CDC48 Cell division control protein 48 in Saccharomyces cerevisiae [P25694]

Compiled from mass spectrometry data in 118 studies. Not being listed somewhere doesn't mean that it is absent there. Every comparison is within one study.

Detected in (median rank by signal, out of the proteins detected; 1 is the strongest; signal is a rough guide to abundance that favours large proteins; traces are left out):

- meiotic cells | rank 50 of 2600 (1 study)
- cultured cells | rank 140 of 2800 (97 studies, middle half 80 to 200)
- colonies | rank 130 of 2500 (1 study)
- yeast bread (Triticum aestivum with Saccharomyces cerevisiae) | rank 490 of 1400 (1 study)

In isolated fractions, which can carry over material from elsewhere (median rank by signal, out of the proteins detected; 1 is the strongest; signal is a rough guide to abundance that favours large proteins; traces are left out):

- cultured cells, ribosomes | rank 110 of 1900 (1 study)
- cultured cells, soluble fraction | rank 130 of 2200 (4 studies, 70 to 240)
- cultured cells, insoluble fraction | rank 170 of 3000 (2 studies, 110 to 220)
- cultured cells, crude membranes | rank 240 of 3500 (1 study)
- cultured cells, vacuoles | rank 170 of 1600 (4 studies, 110 to 390)
- cultured cells, chromatin | rank 300 of 4300 (2 studies, 210 to 380)
- cultured cells, 6,000 g pellet | rank 310 of 4000 (1 study)
- cultured cells, 12,000 g pellet | rank 350 of 3600 (1 study)
- cultured cells, monosome fraction F1 | rank 190 of 1000 (1 study)
- cultured cells, cytosol | rank 320 of 2600 (1 study)
- cultured cells, 1,000 g pellet | rank 390 of 3900 (1 study)
- cultured cells, 3,000 g pellet | rank 410 of 3900 (1 study)
- cultured cells, size-exclusion fraction 6 (high molecular weight) | rank 160 of 580 (1 study)
- cultured cells, polysome fraction F2 (disomes) | rank 200 of 920 (1 study)
- cultured cells, nucleus | rank 390 of 3400 (2 studies, 62 to 720)
- cultured cells, mitochondria | rank 380 of 3000 (3 studies, 100 to 670)
- cultured cells, 24,000 g pellet | rank 430 of 3400 (1 study)
- cultured cells, polysome fraction F4 | rank 210 of 810 (1 study)
- cultured cells, heavy polysome fraction F5 | rank 200 of 680 (1 study)
- cultured cells, polysome fraction F3 | rank 230 of 840 (1 study)
- cultured cells, vacuolar membrane | rank 630 of 2600 (1 study)
- cultured cells, 78,000 g pellet | rank 690 of 2800 (1 study)

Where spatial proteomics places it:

- cytosol | yeast cells

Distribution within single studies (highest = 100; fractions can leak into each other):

- fractions of cultured cells: whole 100, ER membranes, Rtn1 immunoisolation 73, crude membranes 41, carbonate-washed membranes 11
- fractions of cultured cells: 6,000 g pellet 100, 3,000 g pellet 94, 1,000 g pellet 92, cytosol 92, down to 78,000 g pellet 22

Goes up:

- tunicamycin (4 h) vs untreated — wild-type Saccharomyces cerevisiae cells grown in SCD medium — 1.6× (n=4)
- tunicamycin (4 h) vs untreated, in rpn4 deletion cells — wild-type Saccharomyces cerevisiae cells grown in SCD medium — 1.5× (n=4)
- nitrogen limitation (C/N 50) vs carbon limitation — Saccharomyces cerevisiae chemostat cultures at dilution rate 0.2 per hour — 1.9× (n=2)
- nitrogen limitation (C/N 115) vs carbon limitation — Saccharomyces cerevisiae chemostat cultures at dilution rate 0.2 per hour — 2.1× (n=2)
- 37 °C for 60 min vs 25 °C, wild type — Saccharomyces cerevisiae cells — 1.6× (n=3)
- desiccated and rehydrated soluble fraction vs total lysate — clarified lysate of Saccharomyces cerevisiae BY4742 cells from log-phase culture — 1.9× (n=3)
- 37 °C vs 23 °C in wild type — mitochondria isolated from Saccharomyces cerevisiae YPH499 cells — 1.7× (n=4)

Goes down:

- rpn4 deletion vs wild type, both untreated — wild-type Saccharomyces cerevisiae cells grown in SCD medium — 1.6× (n=4)
- NatB catalytic subunit (naa20) knockout vs wild type, both in synthetic complete medium at 30 °C — BY4741 yeast cells — 3.1× (n=4)

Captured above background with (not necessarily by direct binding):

- GFP-Psf2 pull-down vs untagged control, S phase — anti-GFP pull-downs from Saccharomyces cerevisiae cells — 2.7× (n=3)
- Cdc48-FLAG pull-down vs untagged control, at 48 h of growth — anti-FLAG pull-downs from Saccharomyces cerevisiae cells — 740× (n=4)
- GFP-Mrp17 pull-down vs GFP alone — anti-GFP pull-downs from Saccharomyces cerevisiae cells expressing GFP, induced with galactose for 5 h — 25× (n=4)
- Pwp2-GFP pull-down vs GFP alone, both with empty vector — GFP-Trap pull-downs from baker's yeast cells — 7.4× (n=4)
- Pwp2-GFP pull-down vs GFP alone, both with b2-DHFR clogger induced — GFP-Trap pull-downs from baker's yeast cells — 6.1× (n=4)
- Utp18-GFP pull-down vs GFP alone, both with empty vector — GFP-Trap pull-downs from baker's yeast cells — 16× (n=4)
- Utp18-GFP pull-down vs GFP alone, both with b2-DHFR clogger induced — GFP-Trap pull-downs from baker's yeast cells — 8.2× (n=4)
- V5-Pdr3 pull-down vs untagged control, both under import stress — anti-V5 pull-downs of V5-Pdr3 from W303 yeast cells vs anti-V5 pull-downs from W303 yeast cells (no V5 tag control) — 4.4× (n=2)

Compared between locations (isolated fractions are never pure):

- pellet vs supernatant fraction, unstressed — high-speed sedimentation fractions of cross-linked lysate of Saccharomyces cerevisiae cells expressing Myc-tagged Tpk3 — 3.5× lower (n=3)
- Elo3-isolated ER membranes vs whole cell lysate — Saccharomyces cerevisiae cells expressing Elo3 bait grown in SCD complete medium — 2.7× lower (n=3)
- Rtn1-isolated ER membranes vs whole cell lysate — Saccharomyces cerevisiae cells expressing Rtn1 bait grown in SCD complete medium — 3.3× lower (n=3)

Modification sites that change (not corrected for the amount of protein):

- S12 phosphorylation (P25694): rapamycin for 1 h vs untreated, in npr1 deletion cells — Saccharomyces cerevisiae cells grown in synthetic dextrose complete medium — 2.4× higher (n=3)
- S12 phosphorylation (P25694): 8 days of starvation vs exponential growth, both untreated — Saccharomyces cerevisiae cells grown in SD medium — quantified only in day 8 untreated (n=3)
- S12 phosphorylation (P25694): starvation vs exponential growth — Saccharomyces cerevisiae BY4741 cells — 5.5× higher (n=2)
- T735 phosphorylation (P25694): starvation vs exponential growth — Saccharomyces cerevisiae BY4741 cells — 4.3× higher (n=2)